## Cavia porcellus Uncharacterized protein (CALU)

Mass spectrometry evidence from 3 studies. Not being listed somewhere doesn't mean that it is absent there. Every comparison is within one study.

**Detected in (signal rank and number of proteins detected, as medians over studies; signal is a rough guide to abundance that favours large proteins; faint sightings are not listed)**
- sclera [rank 250 of 6100 (1 study)]
- choroid [rank 270 of 6700 (1 study)]
- retina [rank 470 of 6600 (1 study)]
- cochlea [rank 780 of 1300 (1 study)]

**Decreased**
- aortic constriction plus isoproterenol heart failure vs sham control [left ventricle free wall of guinea pig hearts]: 1.4× (n=4)